# Heterochromatin protein 1 (hpo), Neurospora crassa

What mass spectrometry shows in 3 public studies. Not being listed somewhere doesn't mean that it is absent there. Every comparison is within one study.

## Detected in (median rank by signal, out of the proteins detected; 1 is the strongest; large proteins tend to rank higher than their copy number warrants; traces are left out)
- cultured cells	#1300 of 3200 (2 studies)
- conidia	#1800 of 3600 (1 study)
- mycelium	#1800 of 3600 (1 study)